# Serum proteins in human cholangiocarcinoma compared with healthy adults

Serum from patients with cholangiocarcinoma, a malignancy of the bile duct epithelium, was compared with serum from healthy adults. Abundant proteins were depleted before label-free LC-MS/MS. The aim was to find circulating proteins that could help diagnose the cancer.

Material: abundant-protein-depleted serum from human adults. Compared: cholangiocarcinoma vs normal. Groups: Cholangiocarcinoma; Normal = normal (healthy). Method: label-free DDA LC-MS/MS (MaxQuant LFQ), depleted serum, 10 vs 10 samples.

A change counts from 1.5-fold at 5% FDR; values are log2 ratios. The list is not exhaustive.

Of 192 proteins compared, 3 were higher and 7 lower in “Cholangiocarcinoma” than in “Normal”.

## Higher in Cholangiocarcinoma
{"gene name": "ANPEP", "protein name": "Aminopeptidase N", "log2 fold change": "+1.8"}
{"gene name": "ITIH3", "protein name": "Inter-alpha-trypsin inhibitor heavy chain H3", "log2 fold change": "+0.7"}
{"gene name": "CFH", "protein name": "Complement factor H", "log2 fold change": "+0.7"}

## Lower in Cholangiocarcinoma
{"gene": "APOA2", "name": "Apolipoprotein A-II", "log2 fold change": -1.4}
{"gene": "CNDP1", "name": "Beta-Ala-His dipeptidase", "log2 fold change": -0.9}
{"gene": "COMP", "name": "Cartilage oligomeric matrix protein", "log2 fold change": -0.8}
{"gene": "CLEC3B", "name": "Tetranectin", "log2 fold change": -0.7}
{"gene": "F9", "name": "Coagulation factor IX", "log2 fold change": -0.7}
{"gene": "GSN", "name": "Gelsolin", "log2 fold change": -0.6}
{"gene": "RBP4", "name": "Retinol-binding protein 4", "log2 fold change": -0.6}

Several liver-secreted proteins are lower in patient serum, including apolipoprotein A-II, retinol-binding protein 4, coagulation factor IX and the dipeptidase CNDP1. These drops could reflect impaired liver function or bile-duct obstruction as well as the tumour itself. Complement factor H and inter-alpha-trypsin inhibitor heavy chain H3 are higher, and gelsolin, an actin-scavenging plasma protein, is lower.